# Chlamydomonas reinhardtii PRPS5 Chloroplast Ribosomal Protein S5___(1 of 2) K02988 - small subunit ribosomal protein S5 (RP-S5, MRPS5, rpsE) [CHLRE_16g659950v5]

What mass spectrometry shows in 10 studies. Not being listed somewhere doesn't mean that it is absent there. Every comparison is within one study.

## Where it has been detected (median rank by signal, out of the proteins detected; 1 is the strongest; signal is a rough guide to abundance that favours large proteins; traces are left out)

- cultured cells: #220 of 1900 (9 studies, middle half 180 to 300)

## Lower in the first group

- high light for 24 h vs normal light, in Chlamydomonas reinhardtii cells grown photoautotrophically in TP medium (strains CC-124, CC-125 and CC-4375 IFT46::YFP): 1.5× (n=12)

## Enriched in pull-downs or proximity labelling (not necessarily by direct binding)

- HA-tagged uS3 pull-down (chloramphenicol) vs wild-type untagged control pull-down, in anti-HA pull-downs from Chlamydomonas reinhardtii cells: 31× (n=3)

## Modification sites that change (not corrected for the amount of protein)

- S240 phosphorylation (CHLRE_16g659950v5): high light for 24 h vs normal light, in Chlamydomonas reinhardtii cells grown photoautotrophically in TP medium (strains CC-124, CC-125 and CC-4375 IFT46::YFP): 7.3× lower (n=12)